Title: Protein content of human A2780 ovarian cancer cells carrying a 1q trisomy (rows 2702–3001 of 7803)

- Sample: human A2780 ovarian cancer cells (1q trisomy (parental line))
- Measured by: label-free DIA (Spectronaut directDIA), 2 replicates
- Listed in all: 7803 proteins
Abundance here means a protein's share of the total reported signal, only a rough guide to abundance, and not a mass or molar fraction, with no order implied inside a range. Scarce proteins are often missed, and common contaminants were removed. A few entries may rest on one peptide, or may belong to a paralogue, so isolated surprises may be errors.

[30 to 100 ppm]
- ACAA1 (3-ketoacyl-CoA thiolase, peroxisomal)
- ACSL4 (Long-chain-fatty-acid--CoA ligase 4)
- ADAM9 (Disintegrin and metalloproteinase domain-containing protein 9)
- ADAMTS4 (A disintegrin and metalloproteinase with thrombospondin motifs 4)
- ADD1 (Alpha-adducin)
- ADD3 (Gamma-adducin)
- ADNP (Activity-dependent neuroprotector homeobox protein)
- ADO (2-aminoethanethiol dioxygenase)
- ADPGK (ADP-dependent glucokinase)
- ADPRS (ADP-ribosylhydrolase ARH3)
- AGPAT1 (1-acyl-sn-glycerol-3-phosphate acyltransferase alpha)
- AHNAK2 (Protein AHNAK2)
- ALKBH5 (RNA demethylase ALKBH5)
- ANAPC1 (Anaphase-promoting complex subunit 1)
- ANAPC7 (Anaphase-promoting complex subunit 7)
- ANK3 (Ankyrin-3)
- ANXA4 (Annexin A4)
- APP (Amyloid-beta precursor protein)
- ARFIP1 (Arfaptin-1)
- ARHGEF1 (Rho guanine nucleotide exchange factor 1)
- ARID3A (AT-rich interactive domain-containing protein 3A)
- ARID3B (AT-rich interactive domain-containing protein 3B)
- ARL2 (ADP-ribosylation factor-like protein 2)
- ASCC2 (Activating signal cointegrator 1 complex subunit 2)
- ASMTL (Probable bifunctional dTTP/UTP pyrophosphatase/methyltransferase protein)
- ATAD3B (ATPase family AAA domain-containing protein 3B)
- ATP11A (Phospholipid-transporting ATPase IH)
- ATRIP (ATR-interacting protein)
- ATXN2 (Ataxin-2)
- BCL2L13 (Bcl-2-like protein 13)
- BLVRA (Biliverdin reductase A)
- BMI1 (Polycomb complex protein BMI-1)
- BOD1 (Biorientation of chromosomes in cell division protein 1)
- BRAT1 (Integrator complex assembly factor BRAT1)
- BUD23 (18S rRNA (guanine-N(7))-methyltransferase)
- C11orf68 (UPF0696 protein C11orf68)
- CA14 (Carbonic anhydrase 14)
- CAMK2D (Calcium/calmodulin-dependent protein kinase type II subunit delta)
- CAMSAP2 (Calmodulin-regulated spectrin-associated protein 2)
- CASK (Peripheral plasma membrane protein CASK)
- CCDC137 (Coiled-coil domain-containing protein 137)
- CCDC25 (Coiled-coil domain-containing protein 25)
- CCDC86 (Coiled-coil domain-containing protein 86)
- CDC23 (Cell division cycle protein 23 homolog)
- CDH2 (Cadherin-2)
- CDS2 (Phosphatidate cytidylyltransferase 2)
- CHLSN (Protein cholesin)
- CLINT1 (Clathrin interactor 1)
- CLPB (Mitochondrial disaggregase)
- CLPTM1L (Lipid scramblase CLPTM1L)
- CNOT2 (CCR4-NOT transcription complex subunit 2)
- CNOT9 (CCR4-NOT transcription complex subunit 9)
- COMMD4 (COMM domain-containing protein 4)
- COPS7B (COP9 signalosome complex subunit 7b)
- CORO7 (Coronin-7)
- CSNK1D (Casein kinase I isoform delta)
- CSNK1G3 (Casein kinase I isoform gamma-3)
- CSTF1 (Cleavage stimulation factor subunit 1)
- CTSC (Dipeptidyl peptidase 1)
- CYP2S1 (Cytochrome P450 2S1)
- DBR1 (Lariat debranching enzyme)
- DCTN6 (Dynactin subunit 6)
- DCUN1D5 (DCN1-like protein 5)
- DDX28 (Probable ATP-dependent RNA helicase DDX28)
- DDX51 (ATP-dependent RNA helicase DDX51)
- DDX52 (Probable ATP-dependent RNA helicase DDX52)
- DHX38 (Pre-mRNA-splicing factor ATP-dependent RNA helicase PRP16)
- DMAC1 (Distal membrane-arm assembly complex protein 1)
- DNA2 (DNA replication ATP-dependent helicase/nuclease DNA2)
- DNAAF10 (Dynein axonemal assembly factor 10)
- DNAJC10 (DnaJ homolog subfamily C member 10)
- DNAJC19 (Mitochondrial import inner membrane translocase subunit TIM14)
- DOP1B (Protein DOP1B)
- DPCD (Protein DPCD)
- DVL2 (Segment polarity protein dishevelled homolog DVL-2)
- EDC3 (Enhancer of mRNA-decapping protein 3)
- EIF2B3 (Translation initiation factor eIF2B subunit gamma)
- EPHA2 (Ephrin type-A receptor 2)
- EPS15 (Epidermal growth factor receptor substrate 15)
- ERBIN (Erbin)
- ERCC6L (DNA excision repair protein ERCC-6-like)
- ESYT2 (Extended synaptotagmin-2)
- EXOSC1 (Exosome complex component CSL4)
- EXOSC7 (Exosome complex component RRP42)
- FAM91A1 (Protein FAM91A1)
- FAM98C (Protein FAM98C)
- FASTKD5 (FAST kinase domain-containing protein 5, mitochondrial)
- FDX1 (Adrenodoxin, mitochondrial)
- FIS1 (Mitochondrial fission 1 protein)
- FKBP14 (Peptidyl-prolyl cis-trans isomerase FKBP14)
- FLVCR1 (Choline/ethanolamine transporter FLVCR1)
- FNTA (Protein farnesyltransferase/geranylgeranyltransferase type-1 subunit alpha)
- FZD2 (Frizzled-2)
- GBF1 (Golgi-specific brefeldin A-resistance guanine nucleotide exchange factor 1)
- GCDH (Glutaryl-CoA dehydrogenase, mitochondrial)
- GEMIN4 (Gem-associated protein 4)
- GEMIN6 (Gem-associated protein 6)
- GFUS (GDP-L-fucose synthase)
- GGA2 (ADP-ribosylation factor-binding protein GGA2)
- GIT1 (ARF GTPase-activating protein GIT1)
- GJA1 (Gap junction alpha-1 protein)
- GNE (Bifunctional UDP-N-acetylglucosamine 2-epimerase/N-acetylmannosamine kinase)
- GNG10 (Guanine nucleotide-binding protein G(I)/G(S)/G(O) subunit gamma-10)
- GNL2 (Nucleolar GTP-binding protein 2)
- GOLGA2 (Golgin subfamily A member 2)
- GPKOW (G-patch domain and KOW motifs-containing protein)
- GSTK1 (Glutathione S-transferase kappa 1)
- GTF2B (Transcription initiation factor IIB)
- GTF2E2 (Transcription initiation factor IIE subunit beta)
- GYS1 (Glycogen [starch] synthase, muscle)
- H3C1 (Histone H3.1)
- HEXA (Beta-hexosaminidase subunit alpha)
- HIF1AN (Hypoxia-inducible factor 1-alpha inhibitor)
- HINT2 (Adenosine 5'-monophosphoramidase HINT2)
- HMBS (Porphobilinogen deaminase)
- HMGN1 (Non-histone chromosomal protein HMG-14)
- HSDL1 (Inactive hydroxysteroid dehydrogenase-like protein 1)
- IFIH1 (Interferon-induced helicase C domain-containing protein 1)
- IKBIP (Inhibitor of nuclear factor kappa-B kinase-interacting protein)
- IMPDH1 (Inosine-5'-monophosphate dehydrogenase 1)
- IRF2BP1 (Interferon regulatory factor 2-binding protein 1)
- IRF2BP2 (Interferon regulatory factor 2-binding protein 2)
- ISG15 (Ubiquitin-like protein ISG15)
- KALRN (Kalirin)
- KIF14 (Kinesin-like protein KIF14)
- KIF2C (Kinesin-like protein KIF2C)
- KRAS (GTPase KRas)
- KSR1 (Kinase suppressor of Ras 1)
- LAMTOR4 (Ragulator complex protein LAMTOR4)
- LARP7 (La-related protein 7)
- LDLR (Low-density lipoprotein receptor)
- LEMD2 (LEM domain-containing protein 2)
- LEMD3 (Inner nuclear membrane protein Man1)
- LIN28A (Protein lin-28 homolog A)
- LPCAT1 (Lysophosphatidylcholine acyltransferase 1)
- LSM1 (U6 snRNA-associated Sm-like protein LSm1)
- LYRM2 (LYR motif-containing protein 2)
- MAP1B (Microtubule-associated protein 1B)
- MAP1S (Microtubule-associated protein 1S)
- MAPK3 (Mitogen-activated protein kinase 3)
- MBOAT7 (Membrane-bound acylglycerophosphatidylinositol O-acyltransferase MBOAT7)
- MCCC1 (Methylcrotonoyl-CoA carboxylase subunit alpha, mitochondrial)
- MED1 (Mediator of RNA polymerase II transcription subunit 1)
- MEPCE (7SK snRNA methylphosphate capping enzyme)
- METTL14 (N(6)-adenosine-methyltransferase non-catalytic subunit METTL14)
- MIA3 (Transport and Golgi organization protein 1 homolog)
- MID1 (E3 ubiquitin-protein ligase Midline-1)
- MORF4L2 (Mortality factor 4-like protein 2)
- MPC2 (Mitochondrial pyruvate carrier 2)
- MPP2 (MAGUK p55 subfamily member 2)
- MRPL1 (Large ribosomal subunit protein uL1m)
- MRPS24 (Small ribosomal subunit protein uS3m)
- MRPS35 (Small ribosomal subunit protein mS35)
- MSL3 (MSL complex subunit 3)
- MSRB3 (Methionine-R-sulfoxide reductase B3)
- MYC (Myc proto-oncogene protein)
- MYEF2 (Myelin expression factor 2)
- NAA35 (N-alpha-acetyltransferase 35, NatC auxiliary subunit)
- NADK2 (NAD kinase 2, mitochondrial)
- NBN (Nibrin)
- NDC1 (Nucleoporin NDC1)
- NDUFAF7 (Protein arginine methyltransferase NDUFAF7, mitochondrial)
- NDUFB5 (NADH dehydrogenase [ubiquinone] 1 beta subcomplex subunit 5, mitochondrial)
- NELFE (Negative elongation factor E)
- NEO1 (Neogenin)
- NGRN (Neugrin)
- NLE1 (Notchless protein homolog 1)
- NOL10 (Nucleolar protein 10)
- NOP53 (Ribosome biogenesis protein NOP53)
- NPTN (Neuroplastin)
- NQO2 (Ribosyldihydronicotinamide dehydrogenase [quinone])
- NTPCR (Cancer-related nucleoside-triphosphatase)
- NUDT19 (Acyl-coenzyme A diphosphatase NUDT19)
- NUP58 (Nucleoporin p58/p45)
- OPA1 (Dynamin-like GTPase OPA1, mitochondrial)
- OVCA2 (Esterase OVCA2)
- OXCT1 (Succinyl-CoA:3-ketoacid coenzyme A transferase 1, mitochondrial)
- P4HA2 (Prolyl 4-hydroxylase subunit alpha-2)
- PALS2 (Protein PALS2)
- PCBD2 (Pterin-4-alpha-carbinolamine dehydratase 2)
- PCYT1A (Choline-phosphate cytidylyltransferase A)
- PCYT2 (Ethanolamine-phosphate cytidylyltransferase)
- PDCL3 (Phosducin-like protein 3)
- PDP2 ([Pyruvate dehydrogenase [acetyl-transferring]]-phosphatase 2, mitochondrial)
- PFKFB2 (6-phosphofructo-2-kinase/fructose-2,6-bisphosphatase 2)
- PIH1D1 (PIH1 domain-containing protein 1)
- PITHD1 (PITH domain-containing protein 1)
- PLRG1 (Pleiotropic regulator 1)
- PLS1 (Plastin-1)
- PLXNB2 (Plexin-B2)
- PMF1 (Polyamine-modulated factor 1)
- PNKP (Bifunctional polynucleotide phosphatase/kinase)
- POLR1B (DNA-directed RNA polymerase I subunit RPA2)
- POLR1D (DNA-directed RNA polymerases I and III subunit RPAC2)
- POLR2L (DNA-directed RNA polymerases I, II, and III subunit RPABC5)
- POLR3A (DNA-directed RNA polymerase III subunit RPC1)
- PPIL3 (Peptidyl-prolyl cis-trans isomerase-like 3)
- PPIL4 (Peptidyl-prolyl cis-trans isomerase-like 4)
- PPP1R10 (Serine/threonine-protein phosphatase 1 regulatory subunit 10)
- PPP4R3B (Serine/threonine-protein phosphatase 4 regulatory subunit 3B)
- PRKCI (Protein kinase C iota type)
- PRKD3 (Serine/threonine-protein kinase D3)
- PRTFDC1 (Phosphoribosyltransferase domain-containing protein 1)
- PRUNE1 (Exopolyphosphatase PRUNE1)
- PSMG3 (Proteasome assembly chaperone 3)
- PTDSS1 (Phosphatidylserine synthase 1)
- PTDSS2 (Phosphatidylserine synthase 2)
- PVR (Poliovirus receptor)
- PWP1 (Periodic tryptophan protein 1 homolog)
- PYGL (Glycogen phosphorylase, liver form)
- QPCTL (Glutaminyl-peptide cyclotransferase-like protein)
- QTRT1 (Queuine tRNA-ribosyltransferase catalytic subunit 1)
- RAB13 (Ras-related protein Rab-13)
- RAB5B (Ras-related protein Rab-5B)
- RAB8A (Ras-related protein Rab-8A)
- RABGGTB (Geranylgeranyl transferase type-2 subunit beta)
- RABL3 (Rab-like protein 3)
- RAF1 (RAF proto-oncogene serine/threonine-protein kinase)
- RBM12B (RNA-binding protein 12B)
- RBM15B (Putative RNA-binding protein 15B)
- RBM22 (Pre-mRNA-splicing factor RBM22)
- RBM27 (RNA-binding protein 27)
- REEP5 (Receptor expression-enhancing protein 5)
- RIDA (2-iminobutanoate/2-iminopropanoate deaminase)
- RIMOC1 (RAB7A-interacting MON1-CCZ1 complex subunit 1)
- RNF20 (E3 ubiquitin-protein ligase BRE1A)
- RPF1 (Ribosome production factor 1)
- RPIA (Ribose-5-phosphate isomerase)
- RPP25 (Ribonuclease P protein subunit p25)
- RPP38 (Ribonuclease P protein subunit p38)
- RPRD2 (Regulation of nuclear pre-mRNA domain-containing protein 2)
- RPS19BP1 (Active regulator of SIRT1)
- RPS6KA3 (Ribosomal protein S6 kinase alpha-3)
- RUFY1 (RUN and FYVE domain-containing protein 1)
- SAMD4A (Protein Smaug homolog 1)
- SARS2 (Serine--tRNA ligase, mitochondrial)
- SCYL1 (N-terminal kinase-like protein)
- SDF2L1 (Stromal cell-derived factor 2-like protein 1)
- SESTD1 (SEC14 domain and spectrin repeat-containing protein 1)
- SIN3A (Paired amphipathic helix protein Sin3a)
- SIPA1 (Signal-induced proliferation-associated protein 1)
- SLC15A4 (Solute carrier family 15 member 4)
- SLC25A21 (Mitochondrial 2-oxodicarboxylate carrier)
- SLC4A7 (Sodium bicarbonate cotransporter 3)
- SMAD2 (Mothers against decapentaplegic homolog 2)
- SMARCA4 (SWI/SNF-related matrix-associated actin-dependent regulator of chromatin subfamily A member 4)
- SMNDC1 (Survival of motor neuron-related-splicing factor 30)
- SMPD4 (Sphingomyelin phosphodiesterase 4)
- SMS (Spermine synthase)
- SOCS2 (Suppressor of cytokine signaling 2)
- SPAST (Spastin)
- SPNS1 (Protein spinster homolog 1)
- SPRY4 (Protein sprouty homolog 4)
- SRBD1 (S1 RNA-binding domain-containing protein 1)
- SRP19 (Signal recognition particle 19 kDa protein)
- SRPK2 (SRSF protein kinase 2)
- STARD7 (StAR-related lipid transfer protein 7, mitochondrial)
- STX6 (Syntaxin-6)
- STXBP2 (Syntaxin-binding protein 2)
- STXBP4 (Syntaxin-binding protein 4)
- TAMM41 (Phosphatidate cytidylyltransferase, mitochondrial)
- TBC1D5 (TBC1 domain family member 5)
- TBRG4 (FAST kinase domain-containing protein 4)
- TBX2 (T-box transcription factor TBX2)
- TENM3 (Teneurin-3)
- TFCP2 (Alpha-globin transcription factor CP2)
- THUMPD1 (THUMP domain-containing protein 1)
- THUMPD3 (tRNA (guanine(6)-N(2))-methyltransferase THUMP3)
- TIAL1 (Nucleolysin TIAR)
- TIMM17B (Mitochondrial import inner membrane translocase subunit Tim17-B)
- TMEM11 (Transmembrane protein 11, mitochondrial)
- TMEM161B (Transmembrane protein 161B)
- TMEM165 (Putative divalent cation/proton antiporter TMEM165)
- TMEM205 (Transmembrane protein 205)
- TMSB10 (Thymosin beta-10)
- TMTC3 (Protein O-mannosyl-transferase TMTC3)
- TOM1 (Target of Myb1 membrane trafficking protein)
- TRMT2A (tRNA (uracil-5-)-methyltransferase homolog A)
- TRMT6 (tRNA (adenine(58)-N(1))-methyltransferase non-catalytic subunit TRM6)
- TRRAP (Transformation/transcription domain-associated protein)
- TRUB1 (Pseudouridylate synthase TRUB1)
- TSG101 (Tumor susceptibility gene 101 protein)
- TTC27 (Tetratricopeptide repeat protein 27)
- TTC4 (Tetratricopeptide repeat protein 4)
- TWIST1 (Twist-related protein 1)
- TYMP (Thymidine phosphorylase)
- UBQLN4 (Ubiquilin-4)
- VPS45 (Vacuolar protein sorting-associated protein 45)
- WASF2 (Actin-binding protein WASF2)
- WASH3P/WASH2P (Putative WAS protein family homolog 3)
- WASHC5 (WASH complex subunit 5)
- WDR6 (tRNA (34-2'-O)-methyltransferase regulator WDR6)
- XPNPEP3 (Xaa-Pro aminopeptidase 3)
- XXYLT1 (Xyloside xylosyltransferase 1)
- YKT6 (Synaptobrevin homolog YKT6)
- YME1L1 (ATP-dependent zinc metalloprotease YME1L1)
- ZC3H18 (Zinc finger CCCH domain-containing protein 18)
- ZMPSTE24 (CAAX prenyl protease 1 homolog)
- ZNF579 (Zinc finger protein 579)
- ZZEF1 (Zinc finger ZZ-type and EF-hand domain-containing protein 1)